Staphylococcus aureus SAOUHSC_02662 – PTS system sucrose-specific IIBC component

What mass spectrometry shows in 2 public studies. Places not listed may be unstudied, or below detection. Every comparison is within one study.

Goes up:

- A549 cell infection environment vs TSB medium [ciprofloxacin-resistant Staphylococcus aureus (strain NCTC 8325 background)]: 2.2× (n=3)

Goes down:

- monensin-resistant mutant 1 vs susceptible parent strain [Staphylococcus aureus USA300 JE2 strains grown in Mueller-Hinton broth]: 1.3× (n=2)
- monensin-resistant mutant 3 vs susceptible parent strain [Staphylococcus aureus USA300 JE2 strains grown in Mueller-Hinton broth]: 2.3× (n=2)
- monensin-resistant mutant 4 vs susceptible parent strain [Staphylococcus aureus USA300 JE2 strains grown in Mueller-Hinton broth]: 1.6× (n=2)